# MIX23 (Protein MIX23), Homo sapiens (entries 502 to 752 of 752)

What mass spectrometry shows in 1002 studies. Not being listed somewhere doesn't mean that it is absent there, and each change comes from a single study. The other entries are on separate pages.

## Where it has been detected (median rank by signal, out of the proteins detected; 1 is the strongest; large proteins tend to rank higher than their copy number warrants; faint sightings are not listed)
  articular chondrocytes  no. 3200 of 7200 (1 study)
  medulloblastoma tumor  no. 3400 of 8300 (1 study)
  monocyte-derived mature dendritic cells  no. 2400 of 3900 (1 study)
  DKFZ-BT66 cells  no. 2900 of 5700 (1 study)
  MRC-5 cells  no. 2600 of 4700 (2 studies, 2200 to 3000)
  metastatic pancreatic ductal adenocarcinoma tumor  no. 3200 of 7000 (1 study)
  tumor pericytes  no. 2800 of 5600 (1 study)
  HFFF-TERT fibroblasts  no. 3200 of 6900 (2 studies, 3000 to 3300)
  WaGa cells (Homo sapiens with Merkel cell polyomavirus)  no. 2500 of 4200 (1 study)
  organotypic epidermis  no. 3100 of 6700 (1 study)
  RCC4 cells  no. 3000 of 6300 (1 study)
  MRC-5 cells (Homo sapiens with Simian adenovirus Y25 with Severe acute respiratory syndrome coronavirus 2)  no. 2900 of 5900 (1 study)
  parietal cortex  no. 2300 of 3700 (1 study)
  BJ-5ta cells  no. 3100 of 6400 (1 study)
  cultured breast cell line  no. 3200 of 6900 (1 study)
  CD8+ CAR-T cells  no. 3100 of 6400 (1 study)
  HFFF-TERT fibroblasts (Homo sapiens with Vaccinia virus)  no. 3200 of 6900 (2 studies, 3100 to 3400)
  vertebra  no. 2900 of 5700 (1 study)
  white matter  no. 3200 of 6900 (1 study)
  head and neck squamous cell carcinoma tumor  no. 3700 of 9200 (1 study)
  KBM-7 cells  no. 3400 of 7500 (1 study)
  soleus muscle  no. 2700 of 4700 (2 studies, 2400 to 2900)
  NCI-H2030 cells  no. 2900 of 5600 (2 studies, 2700 to 3200)
  renal proximal tubular epithelial cells  no. 3400 of 7500 (1 study)
  bronchial epithelial cells (Homo sapiens with Severe acute respiratory syndrome coronavirus 2)  no. 2900 of 5400 (1 study)
  high-grade glioma  no. 2700 of 4600 (1 study)
  cerebral cortex  no. 3000 of 5500 (2 studies, 2600 to 3300)
  HPAC cells  no. 3100 of 6100 (1 study)
  MKL-1 cells (Homo sapiens with Merkel cell polyomavirus)  no. 2500 of 3900 (1 study)
  stratum corneum  no. 2400 of 3500 (1 study)
  renal proximal tubular epithelial cells (Homo sapiens with BK polyomavirus)  no. 3500 of 7500 (1 study)
  hippocampus  no. 2800 of 4700 (2 studies, 2000 to 3500)
  OECM-1 cells  no. 3300 of 6700 (1 study)
  hTERT RPE-1 cells  no. 3600 of 7800 (2 studies, 2800 to 4300)
  DU145 cells  no. 3200 of 6200 (2 studies, 3000 to 3400)
  prefrontal cortex  no. 3700 of 8500 (1 study)
  CA1 region of hippocampus  no. 3000 of 5300 (1 study)
  platelets  no. 2500 of 3800 (2 studies, 2300 to 2800)
  exocrine pancreas parenchyma  no. 3100 of 5900 (1 study)
  ERα-CALUX cells  no. 2800 of 4700 (1 study)
  A549 cells (Homo sapiens with Human adenovirus C serotype 5)  no. 3100 of 5600 (1 study)
  HUVEC-CS cells  no. 3200 of 5900 (1 study)
  DAOY cells  no. 3200 of 5900 (2 studies, 2800 to 3600)
  KM12 cells  no. 3100 of 5500 (2 studies, 2800 to 3300)
  stem cell-derived cerebral organoids  no. 3100 of 5600 (1 study)
  skeletal muscle myotubes  no. 2500 of 3600 (1 study)
  1321N1 cells  no. 4400 of 11000 (1 study)
  GP2d cells  no. 3300 of 6200 (1 study)
  pelvis  no. 3100 of 5400 (1 study)
  dermal lymphatic endothelial cells  no. 2900 of 4600 (1 study)
  HFFF-TERT fibroblasts (Homo sapiens with Human betaherpesvirus 5)  no. 3500 of 7000 (2 studies, 3200 to 3800)
  endothelial cells  no. 2800 of 4300 (1 study)
  pancreatic neuroendocrine neoplasm  no. 3500 of 7000 (1 study)
  ML-2 cells  no. 3200 of 5800 (1 study)
  glioma stem cells  no. 3900 of 8500 (2 studies, 3200 to 4600)
  dermal fibroblasts  no. 3200 of 5800 (4 studies, 1800 to 3400)
  A-498 cells  no. 3700 of 7400 (1 study)
  1BR3-hTERT cells  no. 3700 of 7400 (1 study)
  HFF-1 cells (Homo sapiens with Human betaherpesvirus 5)  no. 3100 of 5100 (1 study)
  PSN1 cells  no. 4100 of 8900 (1 study)
  A549-hACE2 cells  no. 3500 of 6700 (1 study)
  WM239A cells  no. 3700 of 7200 (1 study)
  Burkitt lymphoma tumor  no. 3000 of 4900 (1 study)
  breast  no. 3500 of 6600 (2 studies, 2900 to 4200)
  A549-hACE2 cells (Homo sapiens with Severe acute respiratory syndrome coronavirus 2)  no. 3600 of 6700 (1 study)
  EA.hy926 cells  no. 3900 of 7900 (2 studies, 2600 to 5200)
  brain microvascular endothelial cells  no. 3400 of 5900 (2 studies, 2600 to 4200)
  iPSC-derived neurons  no. 3800 of 7400 (4 studies, 1100 to 5500)
  peripheral blood mononuclear cells  no. 3400 of 6100 (4 studies, 1800 to 4000)
  A549 cells (Homo sapiens with Simian adenovirus Y25 with Severe acute respiratory syndrome coronavirus 2)  no. 3600 of 6400 (1 study)
  valve interstitial cells  no. 3900 of 7600 (1 study)
  dental pulp stem cells  no. 2900 of 4400 (1 study)
  Ewing sarcoma xenograft tumors (Homo sapiens with Mus musculus)  no. 3300 of 5600 (1 study)
  HCCLM3 cells  no. 3400 of 5800 (1 study)
  esophagus  no. 3500 of 5900 (2 studies, 3000 to 4100)
  GAMG cells  no. 3800 of 7000 (2 studies, 3300 to 4300)
  fibroblasts (Homo sapiens with Human betaherpesvirus 5)  no. 3800 of 6900 (1 study)
  hepatic stellate cells  no. 3700 of 6400 (1 study)
  urinary bladder  no. 3100 of 4600 (1 study)
  dentate gyrus  no. 3200 of 4900 (1 study)
  A549 cells (Homo sapiens with Influenza B virus)  no. 3400 of 5300 (1 study)
  anterior lens capsule  no. 3400 of 5500 (1 study)
  TT cells  no. 4200 of 8100 (1 study)
  IMR-90 cells  no. 4000 of 7500 (1 study)
  NCI-H1568 cells  no. 4000 of 7200 (1 study)
  liver sinusoidal endothelial cells  no. 3900 of 6800 (1 study)
  kidney tubules  no. 3400 of 5000 (1 study)
  pleura  no. 3600 of 5500 (1 study)
  perirhinal cortex  no. 3400 of 4900 (1 study)
  LS1034 cells  no. 4300 of 7900 (1 study)
  hippocampal graft (Homo sapiens with Mus musculus)  no. 4200 of 7600 (1 study)
  tumor  no. 3900 of 6200 (1 study)
  skull  no. 3600 of 5100 (1 study)
  pelvis bone marrow  no. 3700 of 5500 (1 study)
  choroid plexus organoids  no. 4000 of 6300 (1 study)
  pancreatic islets  no. 4300 of 6900 (1 study)
  A673 cells  no. 4100 of 6300 (1 study)
  patient-derived tumoroids  no. 4200 of 6600 (1 study)
  BT-549 cells  no. 4600 of 7500 (1 study)
  cholangiocytes  no. 4600 of 7500 (1 study)
  hESC-derived organoids  no. 4600 of 7200 (1 study)
  foreskin fibroblasts  no. 4800 of 7200 (1 study)
  placenta barrier model  no. 4800 of 7200 (1 study)
  Ishikawa cells  no. 4700 of 6800 (1 study)
  MFM223 and MDA-MB-231 cells  no. 4800 of 6900 (1 study)
  D283 Med cells  no. 5700 of 9600 (1 study)

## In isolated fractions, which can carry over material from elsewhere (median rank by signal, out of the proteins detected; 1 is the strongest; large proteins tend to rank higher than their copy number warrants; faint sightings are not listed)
  colorectal cancer organoids, culture medium  no. 410 of 3700 (1 study)
  U2OS cells, mitochondrial membranes  no. 440 of 3600 (1 study)
  Kelly cells, plasma membrane  no. 460 of 3400 (1 study)
  HEK293 cells, mitochondria  no. 530 of 2900 (5 studies, 430 to 680)
  HAP1 cells, mitochondria  no. 510 of 2700 (1 study)
  LoVo cells, culture medium  no. 480 of 2100 (1 study)
  DOK cells, migrasomes  no. 500 of 2300 (1 study)
  umbilical vein endothelial cells, mitochondria (Homo sapiens with Acinetobacter baumannii)  no. 540 of 2600 (1 study)
  neuroblastoma xenograft, plasma membrane  no. 750 of 4500 (1 study)
  HEK293T cells, mitochondria  no. 610 of 2800 (3 studies, 150 to 710)
  HD-MB03 cells, nucleus  no. 540 of 2200 (1 study)
  Caco-2 cells, culture medium  no. 550 of 2000 (1 study)
  HCT116 cells, culture medium  no. 620 of 2500 (1 study)
  U2OS cells, mitochondria-enriched membranes  no. 810 of 3900 (1 study)
  BLaER1 cells, chromatin  no. 930 of 4800 (1 study)
  pancreatic ductal adenocarcinoma cells, secretome  no. 780 of 3100 (1 study)
  K562 cells, mitochondria  no. 790 of 3100 (1 study)
  LS1034 cells, culture medium  no. 1100 of 5700 (1 study)
  induced pluripotent stem cells, mitochondria-enriched membranes  no. 830 of 3300 (1 study)
  SW480 cells, culture medium  no. 1100 of 5100 (1 study)
  PC-3 cells, membranes  no. 1100 of 4600 (1 study)
  HCT116 cells, nucleus  no. 1200 of 4700 (1 study)
  MDA-MB-231 cells, membranes  no. 1300 of 4300 (1 study)
  IMR-5 cells, plasma membrane  no. 1300 of 4500 (1 study)

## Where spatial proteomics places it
  mitochondrion  U2OS cells, Flp-In 293 cells, MRC-5 cells, fibroblasts, liver, HEK293 cells, SGBS adipocytes, THP-1 cells, iNeurons, A549 cells

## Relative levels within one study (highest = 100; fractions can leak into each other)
  HCC1569 cells 100, HCC1937 cells 64, LCC2 cells 63, HCC70 cells 60, down to HCC1187 cells 47
  hepatocytes 100, Kupffer cells 61, hepatic stellate cells 28, liver sinusoidal endothelial cells 17
  induced pluripotent stem cells 100, embryoid bodies 78, foreskin fibroblasts 38
  HT-29 cells 100, induced pluripotent stem cells 79, RKO cells 43
  ECRF24 cells 100, Caki-1 cells 77, Caki-2 cells 67, ACHN cells 61, down to A-498 cells 32
  HEL92.1.7 cells 100, PLB-985 cells 98, MM6 cells 79, NB4 cells 76, down to ML-2 cells 24
  RPMI-7951 cells 100, G-361 cells 92, SH-4 cells 87, A375 cells 85, down to SK-MEL-1 cells 43
  KYSE-270 cells 100, SU.86.86 cells 77, COR-L24 cells 54, TT cells 29
  HCT116 cells 100, HEK293T cells 92, U2OS cells 66, RPE1 cells 49
  Huh7 cells 100, HepG2 cells 88, Hep3B cells 85, HuH-1 cells 76, down to HLF cells 30
  A431 cells 100, NCI-H1975 cells 76, K562 cells 72, SK-MEL-147 cells 68, down to MCF7 cells 41
  Panc 10.05 cells 100, AsPC-1 cells 68, SW1990 cells 48, MIA PaCa-2 cells 42, down to HPAC cells 31
  HepG2 cells 100, LNCaP cells 99, RKO cells 64, K562 cells 60, down to A549 cells 14
  Huh7 cells 100, HepG2 cells 88, Hep3B cells 85, HuH-1 cells 76, down to PH5CM-LTb1 cells 27
  NIH:OVCAR-3 cells 100, CaOV3 cells 46, A2780 cells 45, OVSAHO cells 44, down to SK-OV-3 cells 21
  fractions of neural stem cells: cytosol 100, whole 80, nucleus 26

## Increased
  human A375 melanoma cells; vemurafenib (24 h) vs untreated: 1.6-fold (n=3)
  primary human brain astrocytes cultured from healthy cortical tissue; HIV-1 and SARS-CoV-2 co-infection vs mock: 1.4-fold (n=3)
  chromatin fraction of human BLaER1 cells; 24 h after induction vs uninduced, both DMSO vehicle: 1.7-fold (n=3)
  human pluripotent stem cell-derived cardiac organoids; directed maturation protocol vs serum-free protocol: 1.8-fold (n=4)
  normal human dermal fibroblasts cultured in vitro; conversion into adipocyte-like cells vs non-converted fibroblasts: 2.4-fold (n=6)
  adipocytes differentiated in culture from stromal vascular fraction cells of human subcutaneous adipose tissue; rosiglitazone vs solvent control: 2.3-fold (n=7)
  human HEK293T cells; ATP5PD knockout vs wild type: 1.7-fold (n=3)
  human HFF-1 foreskin fibroblasts; HCMV infection (72 h) vs mock, in ZAP knockout cells: 2-fold (n=4)
  human HMC3 microglial cells; narciclasine (24 h) vs DMSO: 1.6-fold (n=3)
  human HT29 colorectal cancer cells; PHD2 and GSTP1 double knockout vs control: 1.5-fold (n=3)
  human induced pluripotent stem cells 201B7 vs human dermal fibroblasts HDF1388 in culture; iPSC 201B7 vs parental dermal fibroblasts: 2.3-fold (n=3)
  human Ff-I01 iPSCs differentiated into hepatocyte-like cells in 2D culture; day 7 of differentiation vs day 0 iPSCs: 1.4-fold (n=3)
  human Ff-I01 iPSCs differentiated into hepatocyte-like cells in 2D culture; day 11 of differentiation vs day 0 iPSCs: 1.3-fold (n=3)
  human Ff-I01 iPSCs differentiated into hepatocyte-like cells in 2D culture; day 13 of differentiation vs day 0 iPSCs: 1.9-fold (n=3)
  human Ff-I01 iPSCs differentiated into hepatocyte-like cells in 2D culture; day 17 of differentiation vs day 0 iPSCs: 3.7-fold (n=2)
  human Ff-I01 iPSCs differentiated into hepatocyte-like cells in 2D culture; day 21 of differentiation vs day 0 iPSCs: 2.2-fold (n=3)
  primary human monocyte-derived macrophages differentiated in vitro from blood CD14+ monocytes; M2a (M-CSF, then IL-4 and IL-13) vs M1 (GM-CSF, then LPS and IFN-γ): quantified only in M2a (n=4)
  human PaTu-8902 pancreatic cancer cells; 500 nM brequinar (7 days) vs DMSO: 2.3-fold (n=3)
  human PaTu-8902 pancreatic cancer cells; 5 uM brequinar (7 days) vs DMSO: 2.4-fold (n=3)
  human SH-SY5Y neuroblastoma cells; differentiation for 10 days vs undifferentiated, wild type: 2.1-fold (n=3)
  in vitro stimulated primary human T cells; chronic vs acute stimulation at day 6: 1.8-fold (n=3)
  in vitro stimulated primary human T cells; chronic vs acute stimulation at day 8: 2.9-fold (n=3)
  PMA-differentiated human THP-1 macrophages; MVA infection (12 h) vs mock-infected (12 h): 1.5-fold (n=2)
  PMA-differentiated human THP-1 macrophages; MVA infection with cytosine arabinoside (12 h) vs mock-infected (12 h): 1.5-fold (n=2)
  secretome (serum-free conditioned medium) of PMA-differentiated human THP-1 macrophages; M1 polarization (LPS + IFN-γ, 24 h) vs resting M0, wild-type cells: quantified only in WT M1 (n=3)
  human WaGa Merkel cell carcinoma cells; TA shRNA knockdown vs no knockdown, both with doxycycline for 9 days: 1.6-fold (n=3)

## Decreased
  human A375 melanoma cells; riboflavin-deficient vs 1 µM riboflavin medium, 144 h: 1.5-fold (n=5)
  human ASC/TERT1 adipose-derived mesenchymal stem cells carrying an empty vector; osteogenic induction for 14 days vs growth medium (day 0), mock control cells: 2.3-fold (n=3)
  human ASC/TERT1 adipose-derived mesenchymal stem cells carrying a control shRNA vector; osteogenic induction for 14 days vs growth medium (day 0), control shRNA cells: 1.9-fold (n=3)
  primary normal human bronchial epithelial cells (NHBE) grown in culture; SARS-CoV-2 infection vs mock, both vehicle-treated: 2-fold (n=6)
  human BT-549 breast cancer cells vs human MCF-10A breast epithelial cells; BT-549 triple-negative breast cancer cells vs non-tumorigenic MCF-10A cells: 3.2-fold (n=9)
  human cerebral organoids derived from stem cells; day 70 vs day 0 of differentiation: 1.7-fold (n=4)
  human cerebral organoids derived from stem cells; day 120 vs day 0 of differentiation: 1.8-fold (n=4)
  10-week cortical organoids differentiated from human induced pluripotent stem cells vs human induced pluripotent stem cells (UCLiOO017-A-1 line); cortical organoids (IDMA medium) vs undifferentiated iPSCs: 2-fold (n=3)
  10-week cortical organoids differentiated from human induced pluripotent stem cells vs human induced pluripotent stem cells (UCLiOO017-A-1 line); cortical organoids (BrainPhys medium) vs undifferentiated iPSCs: 3.4-fold (n=3)
  human neural stem cells differentiated in culture for 14 days vs human neural stem cells in culture; 14 days of differentiation (PBS) vs undifferentiated: 1.5-fold (n=3)
  embryoid bodies differentiated from human hi12 iPSCs vs human hi12 induced pluripotent stem cells; embryoid bodies vs iPSCs: 1.3-fold (n=3)
  patient-derived GNS166 glioma stem cells cultured as adherent neural stem cell cultures; 5 µM FRB44 vs untreated: 1.9-fold (n=4)
  human HEK293 Flp-In T-REx cells; ATP5MG-tFT expression vs no fusion protein: 1.7-fold (n=4)
  mitochondria isolated from human HEK293 cells; GTPBP8 knockout vs wild type: 1.7-fold (n=3)
  human HEK293T cells; MG132 vs DMSO in complete medium: 1.5-fold (n=4)
  immature hepatocytes (day 16 of differentiation) derived from human embryonic stem cells; HNF4A DNA-binding domain deletion vs wild type, at day 16: 1.5-fold (n=4)
  human HT-1080 fibrosarcoma cells; miR-940 overexpression vs control pre-miR transfection: 1.8-fold (n=4)
  human hTERT RPE-1 retinal pigment epithelial cells; ionizing radiation-induced senescence vs proliferating cells: 2.1-fold (n=4)
  human hiPSC-derived Ngn2-induced neurons vs human hiPSCs; Ngn2-induced neurons (18 days) vs hiPSCs: 1.9-fold (n=2)
  H9 human embryonic stem cells differentiating into induced neurons by NGN2 induction; day 1 vs day 0 of neuronal differentiation: 1.3-fold (n=2)
  H9 human embryonic stem cells differentiating into induced neurons by NGN2 induction; day 2 vs day 0 of neuronal differentiation: 1.6-fold (n=2)
  H9 human embryonic stem cells differentiating into induced neurons by NGN2 induction; day 4 vs day 0 of neuronal differentiation: 1.5-fold (n=2)
  H9 human embryonic stem cells differentiating into induced neurons by NGN2 induction; day 6 vs day 0 of neuronal differentiation: 1.5-fold (n=2); this study has 3 more such comparisons
  human iPSC-derived NGN2-induced glial-free excitatory neurons (igNeurons) differentiated from iPSCs; 9 days of differentiation vs undifferentiated iPSCs: 2.7-fold (n=3)
  human iPSC-derived NGN2-induced glial-free excitatory neurons (igNeurons) differentiated from iPSCs; day 15 vs day 9 of differentiation: 1.7-fold (n=3)
  human iPSC-derived NGN2-induced glial-free excitatory neurons (igNeurons) differentiated from iPSCs; day 40 neurons vs undifferentiated iPSCs: 3.7-fold (n=3)
  human iPSC-derived cells carrying doxycycline-inducible NGN2, cultured feeder-free; day 7 of neuronal induction vs undifferentiated iPSCs: 2.1-fold (n=3)
  human iPSC-derived cells carrying doxycycline-inducible NGN2, cultured feeder-free; day 14 of neuronal induction vs undifferentiated iPSCs: 3.1-fold (n=3)
  human iPSC-derived cardiomyocytes; day 60 vs day 5 of maturation, cTnC D65A mutant: 2.8-fold (n=3)
  human KOLF2.1J iPSCs differentiated into neurons in culture; day 3 of neuronal differentiation vs undifferentiated iPSCs: 2-fold (n=5)
  human KOLF2.1J iPSCs differentiated into neurons in culture; day 7 of neuronal differentiation vs undifferentiated iPSCs: 2.4-fold (n=5)
  human KOLF2.1J iPSCs differentiated into neurons in culture; day 10 of neuronal differentiation vs undifferentiated iPSCs: 2.4-fold (n=5)
  human KOLF2.1J iPSCs differentiated into neurons in culture; day 14 of neuronal differentiation vs undifferentiated iPSCs: 1.9-fold (n=5); this study has 2 more such comparisons
  human K562 cells; HSP90beta knockout vs empty vector: 2.9-fold (n=5)
  lysosomes isolated by Lyso-IP from human K562 CRISPRi cells (total lysosomal extract); MYLIP knockdown vs non-targeting control: 1.4-fold (n=3)
  lysosomes isolated by Lyso-IP from human K562 CRISPRi cells (total lysosomal extract); ATP6V1E1 knockdown vs non-targeting control: 1.5-fold (n=3)
  human K562 cells stably transduced with a lentiviral vector; LIN28A overexpression vs empty vector: 1.4-fold (n=3)
  kidney organoids differentiated from human induced pluripotent stem cells; day 34 vs day 22 of differentiation: 1.7-fold (n=3)
  human LUHMES cells differentiated towards neurons in culture; day 15 of differentiation vs day 0, wild type: 2.6-fold (n=3)
  human MCF10A cells; TGF-β1 (10 days) vs untreated: 1.6-fold (n=2)
  human MCF7 breast cancer cells; long-term estrogen-deprived (LTED) vs parental, both serum-starved and unstimulated: 1.6-fold (n=3)
  human MCF7 breast cancer cells; long-term estrogen-deprived (LTED) cells in their own estrogen-free medium vs parental cells in normal medium: 1.6-fold (n=3)
  human MCF7 breast cancer cells; long-term estrogen deprivation vs parental regular medium: 1.6-fold (n=3)
  human MDA-MB-231 breast cancer cells; palbociclib (7 days) vs DMSO, in serum-containing medium: 1.5-fold (n=2)
  human MDA-MB-231 breast cancer cells vs human MCF-10A breast epithelial cells; MDA-MB-231 triple-negative breast cancer cells vs non-tumorigenic MCF-10A cells: 2.2-fold (n=9)
  human NCI-H510 small cell lung cancer cells with doxycycline-inducible ONECUT2; ONECUT2 induction with doxycycline vs uninduced: 1.8-fold (n=4)
  3D neural stem cell spheroids derived from human SBAD2 iPSCs by neural induction vs human SBAD2 induced pluripotent stem cells; day 21 neural stem cells vs day 0 iPSCs: 2-fold (n=5)
  human PC3 prostate cancer cells vs human RWPE-1 benign prostate epithelial cells; PC3 prostate cancer cells vs benign RWPE-1 cells, both in MEM: 1.8-fold (n=3)
  human ReNcell neural stem cells differentiated into neurons; day 8 vs day 0 of neuronal induction, 2D culture: 1.5-fold (n=2)
  human ReNcell neural stem cells differentiated into neurons; day 18 vs day 0 of neuronal induction, 2D culture: 1.4-fold (n=2)
  human ReNcell neural stem cells differentiated into neurons; day 8 vs day 0 of neuronal induction, 3D culture: 1.5-fold (n=2)
  human ReNcell neural stem cells differentiated into neurons; day 18 vs day 0 of neuronal induction, 3D culture: 1.8-fold (n=2)
  human RPE1 cells arrested in G1 with palbociclib; palbociclib 6 days vs 2 days: 1.4-fold (n=3)
  human RPE1 cells arrested in G1 with palbociclib; palbociclib alone (enlarged) vs palbociclib plus Torin1 for 6 days: 1.6-fold (n=3)
  human SKOV3-IP1 ovarian cancer cells; 500 nM decitabine vs untreated: 1.7-fold (n=3)
  human SU-DHL-6 diffuse large B cell lymphoma cells; DOT1L inhibitor plus EZH2 inhibitor vs DMSO: 2.5-fold (n=4)
  human THP-1 cells; Semliki Forest virus infection vs mock: 3.8-fold (n=4)
  PMA-differentiated human THP-1 macrophages stimulated with LPS and IFNγ for 3 h; 2-bromopalmitate vs DMSO vehicle: 1.8-fold (n=3)

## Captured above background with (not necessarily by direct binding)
  anti-FLAG pull-downs from human 293 cells transfected with FLAG-AK2 vs anti-FLAG pull-downs from human 293 cells transfected with empty vector; FLAG-AK2 pull-down vs empty vector pull-down, both SDA crosslinked in cells: 8.8-fold (n=3)
  streptavidin pull-downs from human cultured cells expressing BirA*-Flag fusions; PHB2-BirA*-Flag pull-down vs BirA*-Flag alone: 75-fold (n=3)
  immunoprecipitates from human embryonic stem cells; anti-RBPMS pull-down vs IgG control: quantified only in RBPMS IP (n=3)
  Strep pull-downs from human HEK Flp-In T-REx cells expressing MIA40-Strep vs Strep pull-downs from human HEK Flp-In T-REx cells expressing no bait (mock); MIA40-Strep pull-down vs mock control pull-down: quantified only in MIA40-Strep (n=8)
  anti-FLAG pull-downs from mitochondria of human HEK293T cells; TOMM22-FLAG pull-down vs empty vector pull-down, both after tBu-PhoX crosslinking: 2.6-fold (n=5)

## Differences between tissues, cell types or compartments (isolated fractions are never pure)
  Homo sapiens culture medium; CAF secretome vs colorectal cancer cell secretome: 1.5-fold lower (n=9)
  Homo sapiens; embryonic stem cells vs foreskin fibroblasts: 3.6-fold higher (n=3)
  Homo sapiens; fibroblasts vs embryonic stem cells: 1.5-fold lower (n=3)
  Homo sapiens; fibroblasts vs iPSCs: 2.6-fold lower (n=3)
  Homo sapiens; foreskin fibroblasts vs H9 embryonic stem cells: 1.4-fold lower (n=3)
  Homo sapiens plasma membrane; HBMEC/ciB vs hCMEC/D3 plasma membrane: 1.6-fold higher (n=3)
  Homo sapiens; hepatic stellate cells vs hepatocytes: 3.5-fold lower (n=3)
  Homo sapiens; HepG2 cells vs PH5CH hepatocytes: 2.2-fold higher (n=3)
  Homo sapiens; Huh-7 Lunet hepatoma cells vs HEK293 cells: 2.2-fold higher (n=4)
  Homo sapiens; KURAMOCHI vs NIHOVCAR3 cells: 2.7-fold lower (n=6)
  Homo sapiens; liver sinusoidal endothelial cells vs hepatocytes: 5.4-fold lower (n=3)
  human neural stem cells; nucleus vs whole cell input: 3-fold lower (n=4)
  human neural stem cells; nucleus vs cytosol: 3.6-fold lower (n=4)
  Homo sapiens; islets vs exocrine tissue, non-pregnant: 1.9-fold lower (n=6)
  Homo sapiens; RKO cells vs iPSCs: 1.8-fold lower (n=3)